## HVO_0960 probable oxidoreductase (aldo-keto reductase family protein) in Haloferax volcanii

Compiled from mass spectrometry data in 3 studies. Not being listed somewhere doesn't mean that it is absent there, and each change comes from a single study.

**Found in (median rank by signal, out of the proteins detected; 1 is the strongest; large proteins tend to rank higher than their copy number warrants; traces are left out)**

* cultured cells	#210 of 2100 (2 studies, 200 to 210)

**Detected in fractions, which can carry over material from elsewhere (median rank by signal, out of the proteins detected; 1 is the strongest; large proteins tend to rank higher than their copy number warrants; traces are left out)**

* cultured cells, soluble fraction	#130 of 2200 (1 study)
* cultured cells, membranes	#270 of 2200 (1 study)